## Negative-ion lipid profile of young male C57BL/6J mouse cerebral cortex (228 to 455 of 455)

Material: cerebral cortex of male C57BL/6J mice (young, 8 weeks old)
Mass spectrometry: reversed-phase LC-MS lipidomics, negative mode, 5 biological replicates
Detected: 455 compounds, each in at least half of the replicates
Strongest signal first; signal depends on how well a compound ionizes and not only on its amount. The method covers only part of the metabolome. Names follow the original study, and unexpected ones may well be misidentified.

| name | detected in |
| --- | --- |
| Cer with a 22:0 acyl chain | 5/5 |
| PE O-34:1 | 5/5 |
| MLCL 56:7 | 5/5 |
| PI 40:4 | 5/5 |
| PE O-42:8 | 5/5 |
| Cer with a 24:0 acyl chain | 5/5 |
| PA 34:0 | 5/5 |
| PA 38:2 | 5/5 |
| PE O-39:3 | 5/5 |
| GQ1 18:1 | 5/5 |
| CL 70:3 | 5/5 |
| PE O-37:3 | 5/5 |
| PE O-37:5 | 5/5 |
| CL 70:6 | 5/5 |
| CL 68:3 | 5/5 |
| Cer with a 23:0 acyl chain | 5/5 |
| PE 42:2 | 5/5 |
| FA 18:2 | 5/5 |
| PG 36:2 | 5/5 |
| PA 32:1 | 5/5 |
| PS 44:8 | 5/5 |
| HexCer with a 22:1 acyl chain | 5/5 |
| PG 38:7 | 5/5 |
| PE 42:1 | 5/5 |
| HexCer 22:1;O | 5/5 |
| LPS 24:3 | 5/5 |
| GT1 19:0 | 5/5 |
| LPE 20:1 | 5/5 |
| PG 42:8 | 5/5 |
| LPS 18:1 | 5/5 |
| CL 68:4 | 5/5 |
| GQ1 20:0 | 5/5 |
| PI 34:3 | 5/5 |
| PE 32:0 | 5/5 |
| GD1 24:2 | 5/5 |
| FA 20:3 | 5/5 |
| LPI 18:1 | 5/5 |
| GT1 24:1 | 5/5 |
| PS 42:11 | 5/5 |
| SHexCer 25:2 | 5/5 |
| Cer with a 24:2 acyl chain | 5/5 |
| Cer with a 22:1 acyl chain | 5/5 |
| Cer 18:0;O3/24:0 | 5/5 |
| GD1 24:1 | 5/5 |
| FA 20:1 | 5/5 |
| PG 40:9 | 5/5 |
| Cer with a 21:0 acyl chain | 5/5 |
| PA 40:4 | 5/5 |
| SHexCer 17:0 | 5/5 |
| GT1 17:0 | 5/5 |
| SHexCer 21:1 | 5/5 |
| FA 16:1 | 5/5 |
| SHexCer 16:1 | 5/5 |
| LPI 16:0 | 5/5 |
| deoxyCer 24:0 | 5/5 |
| PE 39:7 | 5/5 |
| Cer 18:0;O3/24:1 | 5/5 |
| HexCer 18:0;O | 5/5 |
| PG 35:1 | 5/5 |
| GD1 21:1 | 5/5 |
| PE 37:6 | 5/5 |
| PI 38:1 | 5/5 |
| PS 44:4 | 5/5 |
| PE O-32:1 | 5/5 |
| PE 40:3 | 5/5 |
| PA 38:3 | 5/5 |
| GT1 22:0 | 5/5 |
| PG 34:3 | 5/5 |
| PE 34:3 | 5/5 |
| PI 38:2 | 5/5 |
| HexCer with a 26:0 acyl chain | 5/5 |
| FA 22:4 | 5/5 |
| CL 68:2 | 5/5 |
| GD1 21:0 | 5/5 |
| GD1 22:0 | 5/5 |
| Cer with a 26:4 acyl chain | 5/5 |
| HexCer 26:0;O | 5/5 |
| Cer with a 20:1 acyl chain | 5/5 |
| PE 36:6 | 5/5 |
| FA 14:0 | 5/5 |
| GT1 22:1 | 5/5 |
| Cer with a 21:1 acyl chain | 5/5 |
| PS 38:7 | 5/5 |
| PA 38:1 | 5/5 |
| Cer with a 25:1 acyl chain | 5/5 |
| PE 39:4 | 5/5 |
| PE 34:0 | 5/5 |
| PE 44:4 | 5/5 |
| S1P | 5/5 |
| SHexCer 25:1 | 5/5 |
| PE 40:9 | 5/5 |
| HexCer with a 16:0 acyl chain | 5/5 |
| SHexCer 14:0 | 5/5 |
| Cer 18:0;O3/22:0 | 5/5 |
| LPG 18:2 | 5/5 |
| FA 22:5 | 5/5 |
| GD2 18:0 | 5/5 |
| HexCer with a 18:1 acyl chain | 5/5 |
| HexCer with a 26:2 acyl chain | 5/5 |
| PG 40:6 | 5/5 |
| deoxyDHCer 22:0 | 5/5 |
| LPI 22:6 | 5/5 |
| deoxyDHCer 24:0 | 5/5 |
| GD1 19:1 | 5/5 |
| PI 40:9 | 5/5 |
| HexCer 25:2;O | 5/5 |
| HexCer 24:2;O | 5/5 |
| PE O-35:3 | 5/5 |
| Cer with a 16:0 acyl chain | 5/5 |
| LPE 22:5 | 5/5 |
| LPG 16:0 | 5/5 |
| PE 35:2 | 5/5 |
| FA 20:2 | 5/5 |
| GD1 23:1 | 5/5 |
| MLCL 54:4 | 5/5 |
| FA 17:0 | 5/5 |
| HexCer 18:1;O | 5/5 |
| deoxyDHCer 20:0 | 5/5 |
| PE 37:1 | 5/5 |
| PE O-36:7 | 5/5 |
| PS 36:5 | 5/5 |
| Cer with a 26:1 acyl chain | 5/5 |
| LPA 18:1 | 5/5 |
| PI 34:4 | 5/5 |
| PA 36:5 | 5/5 |
| PG 32:1 | 5/5 |
| LPE 18:2 | 5/5 |
| GD1 16:1 | 5/5 |
| PE 44:5 | 5/5 |
| PE 37:5 | 5/5 |
| FA 20:5 | 5/5 |
| LPG 18:0 | 5/5 |
| deoxyDHCer 18:0 | 5/5 |
| PS 44:2 | 5/5 |
| PS 40:9 | 5/5 |
| LPS 22:4 | 5/5 |
| GD1 24:3 | 5/5 |
| PE O-36:1 | 5/5 |
| LPE O-20:1 | 5/5 |
| PE O-37:7 | 5/5 |
| PE O-39:6 | 5/5 |
| Cer with a 16:1 acyl chain | 5/5 |
| deoxyCer 22:0 | 5/5 |
| LPS 20:4 | 5/5 |
| LPE 20:3 | 5/5 |
| PE 39:1 | 5/5 |
| PE 33:1 | 5/5 |
| PE 42:3 | 5/5 |
| LPE 20:2 | 5/5 |
| LPA 16:0 | 5/5 |
| LPE 16:1 | 5/5 |
| deoxyDHCer 23:0 | 5/5 |
| PI 40:2 | 5/5 |
| Cer 18:0;O3/23:0 | 5/5 |
| GD1 22:2 | 5/5 |
| GT1 21:0 | 5/5 |
| MLCL 52:3 | 5/5 |
| LPE 17:0 | 5/5 |
| GM1 18:2 | 5/5 |
| MLCL 58:8 | 5/5 |
| PE 44:9 | 5/5 |
| GD2 18:1 | 5/5 |
| LPS 16:0 | 5/5 |
| FA 18:3 | 5/5 |
| 1-Deoxyceramide 26:0 | 5/5 |
| LPS 26:0 | 5/5 |
| LPG 16:1 | 5/5 |
| LPG 20:1 | 5/5 |
| SHexCer 20:1 | 5/5 |
| deoxyCer 24:1 | 5/5 |
| Cer with a 26:2 acyl chain | 5/5 |
| PI 38:0 | 5/5 |
| PE 35:1 | 5/5 |
| LPS 24:2 | 5/5 |
| HexCer 20:0;O | 4/5 |
| FA 17:1 | 5/5 |
| HexCer with a 21:0 acyl chain | 4/5 |
| HexCer with a 25:2 acyl chain | 4/5 |
| LPE O-17:1 | 5/5 |
| DHCer 18:0 | 5/5 |
| LPE 20:5 | 5/5 |
| GT1 16:1 | 5/5 |
| LPA 20:4 | 5/5 |
| FA 24:4 | 5/5 |
| HexCer with a 20:0 acyl chain | 3/5 |
| GD1 23:2 | 5/5 |
| LPE 22:1 | 5/5 |
| DHCer 22:0 | 5/5 |
| LPE O-20:2 | 5/5 |
| LPE O-18:3 | 5/5 |
| FA 24:6 | 5/5 |
| PA 32:2 | 4/5 |
| PG 32:2 | 5/5 |
| FA 18:0;O | 5/5 |
| LPS 22:5 | 5/5 |
| LPS 23:0 | 4/5 |
| PG 34:4 | 5/5 |
| PA 28:0 | 5/5 |
| PA 30:1 | 5/5 |
| FA 14:1 | 5/5 |
| LPS 20:1 | 5/5 |
| FA 16:2 | 5/5 |
| LPS 21:0 | 5/5 |
| LPS 20:3 | 5/5 |
| FA 22:3 | 5/5 |
| Cer with a 26:0 acyl chain | 5/5 |
| LPI 20:3 | 5/5 |
| PI 32:2 | 5/5 |
| deoxyCer 25:0 | 3/5 |
| LPE 20:0 | 5/5 |
| LPE 19:1 | 5/5 |
| LPI 18:2 | 5/5 |
| FA 14:2 | 5/5 |
| LPE 22:2 | 3/5 |
| LPS 28:3 | 4/5 |
| LPE O-22:2 | 5/5 |
| FA 18:1;O | 5/5 |
| LPS 18:2 | 5/5 |
| LPS 20:2 | 5/5 |
| LPE 22:3 | 3/5 |
| LPG 22:5 | 5/5 |
| LPS 20:0 | 3/5 |
| LPE 17:1 | 4/5 |
| LPS 16:1 | 5/5 |
| LPA 16:1 | 5/5 |
| LPE 18:3 | 5/5 |
| LPI 16:1 | 5/5 |
| Cer 18:0;O3/25:1 | 5/5 |